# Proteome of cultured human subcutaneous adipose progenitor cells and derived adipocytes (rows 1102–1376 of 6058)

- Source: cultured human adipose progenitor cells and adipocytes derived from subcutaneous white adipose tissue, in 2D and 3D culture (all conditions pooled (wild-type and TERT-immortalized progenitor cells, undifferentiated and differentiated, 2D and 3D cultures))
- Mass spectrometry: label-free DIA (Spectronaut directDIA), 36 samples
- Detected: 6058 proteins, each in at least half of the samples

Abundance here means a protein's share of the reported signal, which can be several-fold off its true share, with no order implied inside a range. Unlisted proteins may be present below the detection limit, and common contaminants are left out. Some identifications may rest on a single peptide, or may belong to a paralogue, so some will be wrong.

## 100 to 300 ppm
gene,accession,name
AAMDC,Q9H7C9,Mth938 domain-containing protein
ABHD5,Q8WTS1,1-acylglycerol-3-phosphate O-acyltransferase ABHD5
ACAD10,Q6JQN1,Acyl-CoA dehydrogenase family member 10
ACAD8,Q9UKU7,"Isobutyryl-CoA dehydrogenase, mitochondrial"
ACOT4,Q8N9L9,Peroxisomal succinyl-coenzyme A thioesterase
ACOT9,Q9Y305,"Acyl-coenzyme A thioesterase 9, mitochondrial"
ACSL3,O95573,Fatty acid CoA ligase Acsl3
ANXA4,P09525,Annexin A4
AP2M1,Q96CW1,AP-2 complex subunit mu
ATP5IF1,Q9UII2,"ATPase inhibitor, mitochondrial"
ATP5MK,Q96IX5,"ATP synthase F(0) complex subunit k, mitochondrial"
BCAT2,O15382,"Branched-chain-amino-acid aminotransferase, mitochondrial"
BPNT2,Q9NX62,"Golgi-resident adenosine 3',5'-bisphosphate 3'-phosphatase"
CACYBP,Q9HB71,Calcyclin-binding protein
CAPN2,P17655,Calpain-2 catalytic subunit
CDC5L,Q99459,Cell division cycle 5-like protein
CKMT2,P17540,"Creatine kinase S-type, mitochondrial"
CLTB,P09497,Clathrin light chain B
COA6,Q5JTJ3,Cytochrome c oxidase assembly factor 6 homolog
COL3A1,P02461,Collagen alpha-1(III) chain
CPA3,P15088,Mast cell carboxypeptidase A
CSNK2A2,P19784,Casein kinase II subunit alpha'
CTH,P32929,Cystathionine gamma-lyase
CTSA,P10619,Lysosomal protective protein
DDX24,Q9GZR7,ATP-dependent RNA helicase DDX24
DHRS3,O75911,Short-chain dehydrogenase/reductase 3
DIABLO,Q9NR28,Diablo IAP-binding mitochondrial protein
DSTN,P60981,Destrin
DTYMK,P23919,Thymidylate kinase
DYNLL2,Q96FJ2,"Dynein light chain 2, cytoplasmic"
EIF1AY,O14602,"Eukaryotic translation initiation factor 1A, Y-chromosomal"
EIF3CL/EIF3C,B5ME19,Eukaryotic translation initiation factor 3 subunit C-like protein
EIF3G,O75821,Eukaryotic translation initiation factor 3 subunit G
EMC7,Q9NPA0,Endoplasmic reticulum membrane protein complex subunit 7
ENSG00000284292,A0A1W2PNV4,Actin-related protein 2/3 complex subunit 1A
EPB41L2,O43491,Band 4.1-like protein 2
EPRS1,P07814,Bifunctional glutamate/proline--tRNA ligase
ERH,P84090,Enhancer of rudimentary homolog
ERLEC1,Q96DZ1,Endoplasmic reticulum lectin 1
FBL,P22087,rRNA 2'-O-methyltransferase fibrillarin
FECH,P22830,"Ferrochelatase, mitochondrial"
GARS1,P41250,Glycine--tRNA ligase
GGCT,O75223,Gamma-glutamylcyclotransferase
GLG1,Q92896,Golgi apparatus protein 1
GLOD4,Q9HC38,Glyoxalase domain-containing protein 4
GNS,P15586,N-acetylglucosamine-6-sulfatase
GSS,P48637,Glutathione synthetase
HDHD5,Q9BXW7,Haloacid dehalogenase-like hydrolase domain-containing 5
HSPA4,P34932,Heat shock 70 kDa protein 4
IDI1,Q13907,Isopentenyl-diphosphate Delta-isomerase 1
ISCU,Q9H1K1,Iron-sulfur cluster assembly enzyme ISCU
ISOC1,Q96CN7,Isochorismatase domain-containing protein 1
LAMTOR1,Q6IAA8,Ragulator complex protein LAMTOR1
LBR,Q14739,Delta(14)-sterol reductase LBR
LIMS1,P48059,LIM and senescent cell antigen-like-containing domain protein 1
LPP,Q93052,Lipoma-preferred partner
LSM1,O15116,U6 snRNA-associated Sm-like protein LSm1
MAPK1,P28482,Mitogen-activated protein kinase 1
MATR3,P43243,Matrin-3
MPC2,O95563,Mitochondrial pyruvate carrier 2
MPV17,P39210,Mitochondrial inner membrane protein Mpv17
MRAS,O14807,Ras-related protein M-Ras
MRPL13,Q9BYD1,Large ribosomal subunit protein uL13m
MRPL14,Q6P1L8,Large ribosomal subunit protein uL14m
MRPL24,Q96A35,Large ribosomal subunit protein uL24m
MRPL38,Q96DV4,Large ribosomal subunit protein mL38
MRPL58,Q14197,Large ribosomal subunit protein mL62
MRPS17,Q9Y2R5,Small ribosomal subunit protein uS17m
MRPS2,Q9Y399,Small ribosomal subunit protein uS2m
MRPS23,Q9Y3D9,Small ribosomal subunit protein mS23
MTX1,Q13505,Metaxin-1
NAP1L1,P55209,Nucleosome assembly protein 1-like 1
NDUFB8,O95169,"NADH dehydrogenase [ubiquinone] 1 beta subcomplex subunit 8, mitochondrial"
NID2,Q14112,Nidogen-2
OS9,Q13438,Protein OS-9
PARVA,Q9NVD7,Alpha-parvin
PBXIP1,Q96AQ6,Pre-B-cell leukemia transcription factor-interacting protein 1
PCBD2,Q9H0N5,Pterin-4-alpha-carbinolamine dehydratase 2
PDCD5,O14737,Programmed cell death protein 5
PFKM,P08237,"ATP-dependent 6-phosphofructokinase, muscle type"
PGLS,O95336,6-phosphogluconolactonase
PIN1,Q13526,Peptidyl-prolyl cis-trans isomerase NIMA-interacting 1
PLP2,Q04941,Proteolipid protein 2
PMVK,Q15126,Phosphomevalonate kinase
PNP,P00491,Purine nucleoside phosphorylase
POGLUT3,Q7Z4H8,Protein O-glucosyltransferase 3
PPIL1,Q9Y3C6,Peptidyl-prolyl cis-trans isomerase-like 1
PREB,Q9HCU5,Guanine nucleotide-exchange factor SEC12
PRKAA1,Q13131,5'-AMP-activated protein kinase catalytic subunit alpha-1
PSME1,Q06323,Proteasome activator complex subunit 1
RAB1B,Q9H0U4,Ras-related protein Rab-1B
RAB21,Q9UL25,Ras-related protein Rab-21
RCC1,P18754,Regulator of chromosome condensation
RNH1,P13489,Ribonuclease inhibitor
RPL36,Q9Y3U8,Large ribosomal subunit protein eL36
RPS29,P62273,Small ribosomal subunit protein uS14
SCCPDH,Q8NBX0,Saccharopine dehydrogenase-like oxidoreductase
SEC31A,O94979,Protein transport protein Sec31A
SELENOM,Q8WWX9,Selenoprotein M
SET,Q01105,Protein SET
SF3A1,Q15459,Splicing factor 3A subunit 1
SIAE,Q9HAT2,Sialate O-acetylesterase
SLC27A3,Q5K4L6,Long-chain fatty acid transport protein 3
SNRNP200,O75643,U5 small nuclear ribonucleoprotein 200 kDa helicase
SSB,P05455,Lupus La protein
ST13,P50502,Hsc70-interacting protein
STAM,Q92783,Signal transducing adapter molecule 1
STOML2,Q9UJZ1,"Stomatin-like protein 2, mitochondrial"
STT3B,Q8TCJ2,Dolichyl-diphosphooligosaccharide--protein glycosyltransferase subunit STT3B
SUB1,P53999,Activated RNA polymerase II transcriptional coactivator p15
SURF4,O15260,Surfeit locus protein 4
TAF15,Q92804,TATA-binding protein-associated factor 2N
THRAP3,Q9Y2W1,Thyroid hormone receptor-associated protein 3
TIMM13,Q9Y5L4,Mitochondrial import inner membrane translocase subunit Tim13
TMEM109,Q9BVC6,Voltage-gated monoatomic cation channel TMEM109
TMEM205,Q6UW68,Transmembrane protein 205
TMX1,Q9H3N1,Thioredoxin-related transmembrane protein 1
TOR1AIP1,Q5JTV8,Torsin-1A-interacting protein 1
TRA2B,P62995,Transformer-2 protein homolog beta
TRIM28,Q13263,Transcription intermediary factor 1-beta
TSN,Q15631,Translin
TXNL1,O43396,Thioredoxin-like protein 1
UAP1L1,Q3KQV9,UDP-N-acetylhexosamine pyrophosphorylase-like protein 1
UBE2M,P61081,NEDD8-conjugating enzyme Ubc12
UCHL3,P15374,Ubiquitin carboxyl-terminal hydrolase isozyme L3
USP14,P54578,Ubiquitin carboxyl-terminal hydrolase 14
VBP1,P61758,Prefoldin subunit 3
VPS4B,O75351,Vacuolar protein sorting-associated protein 4B
XPNPEP1,Q9NQW7,Xaa-Pro aminopeptidase 1

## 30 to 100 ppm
symbol,protein_id,description
ABRACL,Q9P1F3,Costars family protein ABRACL
ACBD3,Q9H3P7,Golgi resident protein GCP60
ACSL5,Q9ULC5,Long-chain-fatty-acid--CoA ligase 5
ADAR,P55265,Double-stranded RNA-specific adenosine deaminase
AGBL1,Q96MI9,Cytosolic carboxypeptidase 4
AHCYL1,O43865,S-adenosylhomocysteine hydrolase-like protein 1
AKR1A1,P14550,Aldo-keto reductase family 1 member A1
ALDH1L2,Q3SY69,Mitochondrial 10-formyltetrahydrofolate dehydrogenase
ANO6,Q4KMQ2,Anoctamin-6
AP1M1,Q9BXS5,AP-1 complex subunit mu-1
AP2S1,P53680,AP-2 complex subunit sigma
ARCN1,P48444,Coatomer subunit delta
ARMT1,Q9H993,Damage-control phosphatase ARMT1
ASCC1,Q8N9N2,Activating signal cointegrator 1 complex subunit 1
ATP2B1,P20020,Plasma membrane calcium-transporting ATPase 1
AUP1,Q9Y679,Lipid droplet-regulating VLDL assembly factor AUP1
BASP1,P80723,Brain acid soluble protein 1
CALD1,Q05682,Caldesmon
CAMK1,Q14012,Calcium/calmodulin-dependent protein kinase type 1
CD47,Q08722,Leukocyte surface antigen CD47
CDV3,Q9UKY7,Protein CDV3 homolog
CHMP1B,Q7LBR1,Charged multivesicular body protein 1b
CHP1,Q99653,Calcineurin B homologous protein 1
COPS2,P61201,COP9 signalosome complex subunit 2
CPOX,P36551,"Oxygen-dependent coproporphyrinogen-III oxidase, mitochondrial"
CREG1,O75629,Protein CREG1
CTNND1,O60716,Catenin delta-1
CTSC,P53634,Dipeptidyl peptidase 1
CYP51A1,Q16850,Lanosterol 14-alpha demethylase
DAG1,Q14118,Dystroglycan 1
DARS2,Q6PI48,"Aspartate--tRNA ligase, mitochondrial"
DENR,O43583,Density-regulated protein
DNPH1,O43598,5-hydroxymethyl-dUMP N-hydrolase
DUT,P33316,"Deoxyuridine 5'-triphosphate nucleotidohydrolase, mitochondrial"
EI24,O14681,Etoposide-induced protein 2.4 homolog
EIF3A,Q14152,Eukaryotic translation initiation factor 3 subunit A
EIF3J,O75822,Eukaryotic translation initiation factor 3 subunit J
EIF4E,P06730,Eukaryotic translation initiation factor 4E
EIF6,P56537,Eukaryotic translation initiation factor 6
EPS15L1,Q9UBC2,Epidermal growth factor receptor substrate 15-like 1
ERLIN2,O94905,Erlin-2
F10,P00742,Coagulation factor X
FARSA,Q9Y285,Phenylalanine--tRNA ligase alpha subunit
FARSB,Q9NSD9,Phenylalanine--tRNA ligase beta subunit
FDX2,Q6P4F2,"Ferredoxin-2, mitochondrial"
FIS1,Q9Y3D6,Mitochondrial fission 1 protein
FTH1,P02794,Ferritin heavy chain
FUNDC2,Q9BWH2,FUN14 domain-containing protein 2
FUS,P35637,RNA-binding protein FUS
FYN,P06241,Tyrosine-protein kinase Fyn
GLIPR2,Q9H4G4,Golgi-associated plant pathogenesis-related protein 1
GSTM1,P09488,Glutathione S-transferase Mu 1
GYS1,P13807,"Glycogen [starch] synthase, muscle"
H6PD,O95479,GDH/6PGL endoplasmic bifunctional protein
HDHD2,Q9H0R4,Haloacid dehalogenase-like hydrolase domain-containing protein 2
HMOX1,P09601,Heme oxygenase 1
HNRNPA0,Q13151,Heterogeneous nuclear ribonucleoprotein A0
HNRNPF,P52597,Heterogeneous nuclear ribonucleoprotein F
IAH1,Q2TAA2,Isoamyl acetate-hydrolyzing esterase 1 homolog
IARS1,P41252,"Isoleucine--tRNA ligase, cytoplasmic"
IFIT2,P09913,Interferon-induced protein with tetratricopeptide repeats 2
KCTD12,Q96CX2,BTB/POZ domain-containing protein KCTD12
LACTB2,Q53H82,Endoribonuclease LACTB2
LAMA4,Q16363,Laminin subunit alpha-4
LDHD,Q86WU2,"Probable D-lactate dehydrogenase, mitochondrial"
LIMA1,Q9UHB6,LIM domain and actin-binding protein 1
LNPEP,Q9UIQ6,Leucyl-cystinyl aminopeptidase
MAGOH/MAGOHB,P61326,Protein mago nashi homolog
MAIP1,Q8WWC4,"m-AAA protease-interacting protein 1, mitochondrial"
MAN2B1,O00754,Lysosomal alpha-mannosidase
MICOS13,Q5XKP0,MICOS complex subunit MIC13
MOGS,Q13724,Mannosyl-oligosaccharide glucosidase
MRPL17,Q9NRX2,Large ribosomal subunit protein bL17m
MRPL2,Q5T653,Large ribosomal subunit protein uL2m
MRPL28,Q13084,Large ribosomal subunit protein bL28m
MRPL30,Q8TCC3,Large ribosomal subunit protein uL30m
MRPL46,Q9H2W6,Large ribosomal subunit protein mL46
MRPL49,Q13405,Large ribosomal subunit protein mL49
MRPL53,Q96EL3,Large ribosomal subunit protein mL53
MRPS10,P82664,Small ribosomal subunit protein uS10m
MTARC1,Q5VT66,Mitochondrial amidoxime-reducing component 1
MTHFD1L,Q6UB35,"Monofunctional C1-tetrahydrofolate synthase, mitochondrial"
MTIF3,Q9H2K0,"Translation initiation factor IF-3, mitochondrial"
MTPN,P58546,Myotrophin
MYL9,P24844,Myosin regulatory light polypeptide 9
NAP1L4,Q99733,Nucleosome assembly protein 1-like 4
NCLN,Q969V3,BOS complex subunit NCLN
NDUFA2,O43678,NADH dehydrogenase [ubiquinone] 1 alpha subcomplex subunit 2
NDUFA5,Q16718,NADH dehydrogenase [ubiquinone] 1 alpha subcomplex subunit 5
NDUFB3,O43676,NADH dehydrogenase [ubiquinone] 1 beta subcomplex subunit 3
NDUFB5,O43674,"NADH dehydrogenase [ubiquinone] 1 beta subcomplex subunit 5, mitochondrial"
NDUFV3,P56181,"NADH dehydrogenase [ubiquinone] flavoprotein 3, mitochondrial"
NEU1,Q99519,Sialidase-1
NOP58,Q9Y2X3,Nucleolar protein 58
NPLOC4,Q8TAT6,Nuclear protein localization protein 4 homolog
NSFL1C,Q9UNZ2,NSFL1 cofactor p47
NUDC,Q9Y266,Nuclear migration protein nudC
OCIAD1,Q9NX40,OCIA domain-containing protein 1
PDLIM1,O00151,PDZ and LIM domain protein 1
PHPT1,Q9NRX4,14 kDa phosphohistidine phosphatase
PIP4K2A,P48426,Phosphatidylinositol 5-phosphate 4-kinase type-2 alpha
PITHD1,Q9GZP4,PITH domain-containing protein 1
PITPNA,Q00169,Phosphatidylinositol transfer protein alpha isoform
PITPNB,P48739,Phosphatidylinositol transfer protein beta isoform
PLEKHO2,Q8TD55,Pleckstrin homology domain-containing family O member 2
PLOD2,O00469,"Procollagen-lysine,2-oxoglutarate 5-dioxygenase 2"
POFUT1,Q9H488,GDP-fucose protein O-fucosyltransferase 1
PPP2R5A,Q15172,Serine/threonine-protein phosphatase 2A 56 kDa regulatory subunit alpha isoform
PRAF2,O60831,PRA1 family protein 2
PRKRA,O75569,Interferon-inducible double-stranded RNA-dependent protein kinase activator A
PRPF8,Q6P2Q9,Pre-mRNA-processing-splicing factor 8
PRPSAP2,O60256,Phosphoribosyl pyrophosphate synthase-associated protein 2
PSMD13,Q9UNM6,26S proteasome non-ATPase regulatory subunit 13
PSMD3,O43242,26S proteasome non-ATPase regulatory subunit 3
PTPRB,P23467,Receptor-type tyrosine-protein phosphatase beta
RAB8B,Q92930,Ras-related protein Rab-8B
RAE1,P78406,mRNA export factor RAE1
RBMX,P38159,"RNA-binding motif protein, X chromosome"
RHOG,P84095,Rho-related GTP-binding protein RhoG
RRAGC,Q9HB90,Ras-related GTP-binding protein C
SDF2,Q99470,Stromal cell-derived factor 2
SEC13,P55735,Protein SEC13 homolog
SEC63,Q9UGP8,Translocation protein SEC63 homolog
SEL1L,Q9UBV2,Protein sel-1 homolog 1
SERPINB1,P30740,Leukocyte elastase inhibitor
SERPINF1,P36955,Pigment epithelium-derived factor
SH3GLB1,Q9Y371,Endophilin-B1
SLC25A10,Q9UBX3,Mitochondrial dicarboxylate carrier
SLC25A5,P05141,ADP/ATP translocase 2
SNRPB,P14678,Small nuclear ribonucleoprotein-associated proteins B and B'
SNRPD3,P62318,Small nuclear ribonucleoprotein Sm D3
SNX2,O60749,Sorting nexin-2
STT3A,P46977,Dolichyl-diphosphooligosaccharide--protein glycosyltransferase subunit STT3A
SUOX,P51687,"Sulfite oxidase, mitochondrial"
SYAP1,Q96A49,Synapse-associated protein 1
SYNJ2BP,P57105,Synaptojanin-2-binding protein
TFG,Q92734,Protein TFG
TMA7B/TMA7,A0A024R1R8,Translation machinery-associated protein 7B
TPR,P12270,Nucleoprotein TPR
UBA3,Q8TBC4,NEDD8-activating enzyme E1 catalytic subunit
UBE2K,P61086,Ubiquitin-conjugating enzyme E2 K
UQCRH,P07919,"Cytochrome b-c1 complex subunit 6, mitochondrial"
USO1,O60763,General vesicular transport factor p115
WWP2,O00308,NEDD4-like E3 ubiquitin-protein ligase WWP2
YBX1,P67809,Y-box-binding protein 1
YWHAQ,P27348,14-3-3 protein theta